**Ralyl – RNA-binding Raly-like protein in Mus musculus**

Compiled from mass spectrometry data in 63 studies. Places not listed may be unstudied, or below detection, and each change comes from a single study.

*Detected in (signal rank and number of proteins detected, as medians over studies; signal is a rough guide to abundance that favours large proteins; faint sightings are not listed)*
- forebrain excitatory neurons — no. 1500 of 4700 (1 study)
- dentate gyrus granule cell layer — no. 1600 of 3700 (1 study)
- cortical neurons — no. 2400 of 6000 (3 studies, 2100 to 3800)
- cerebellum — no. 2600 of 6700 (4 studies, 2400 to 2700)
- hippocampal CA pyramidal cell layer — no. 1900 of 3800 (1 study)
- thalamus — no. 3200 of 8800 (1 study)
- dorsal root ganglion — no. 3500 of 8800 (2 studies, 3300 to 3600)
- primary neurons — no. 3600 of 9200 (1 study)
- striatum — no. 3400 of 7800 (3 studies, 3400 to 3900)
- prefrontal cortex — no. 2800 of 5100 (3 studies, 2500 to 4100)
- brain — no. 3400 of 6700 (19 studies, middle half 2800 to 4200)
- hippocampus — no. 3600 of 6600 (11 studies, middle half 3300 to 4100)
- hypothalamus — no. 3500 of 6300 (3 studies, 2100 to 3800)
- hippocampal neurons — no. 3800 of 7300 (2 studies, 3700 to 4000)
- cerebral cortex — no. 3800 of 6800 (7 studies, 2200 to 4300)
- retina — no. 4300 of 6900 (2 studies, 3700 to 4800)
- kidney — no. 7000 of 11000 (1 study)
- liver — no. 7000 of 11000 (1 study)

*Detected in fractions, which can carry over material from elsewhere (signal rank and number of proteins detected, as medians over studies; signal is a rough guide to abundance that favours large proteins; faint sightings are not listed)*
- brain, pericentric heterochromatin — no. 89 of 2800 (1 study)
- forebrain excitatory neurons, nucleus — no. 130 of 2100 (1 study)
- brain, nucleus — no. 180 of 3100 (1 study)
- liver, pericentric heterochromatin — no. 180 of 2100 (1 study)
- liver, nucleus — no. 750 of 2800 (1 study)

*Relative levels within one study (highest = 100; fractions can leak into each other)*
- brain 100, kidney 24, liver 23
- dorsal root ganglion 100, dorsal spinal cord 50
- cerebellum 100, frontal cortex 55, tectum 52, hippocampus 52, down to striatum 33

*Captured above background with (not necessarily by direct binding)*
- UV cross-linked vs non-cross-linked, wild type [RNA-bound peptides from brain cells of 12-week-old wild-type and R6/2 Huntington's disease model mice]: 170x (n=5)
- UV cross-linked vs non-cross-linked, R6/2 model [RNA-bound peptides from brain cells of 12-week-old wild-type and R6/2 Huntington's disease model mice]: 350x (n=5)
- Advillin-Cre TurboID vs Cre-negative control, both given biotin water [streptavidin pull-downs from L3-L5 dorsal root ganglia of adult mice fed biotin water]: 11x (n=8)

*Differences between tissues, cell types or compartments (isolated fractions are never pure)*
- cerebellum vs frontal cortex [Mus musculus]: 1.7x higher (n=8)
- dorsal spinal cord vs dorsal root ganglia [Mus musculus]: 2x lower (n=6)
- cranial vs spinal motor neurons, both untreated at 0 h [Mus musculus]: 2.6x higher (n=2)
- kidney vs brain [Mus musculus]: 4.3x lower (n=2)
- liver vs brain [Mus musculus]: 4.4x lower (n=2)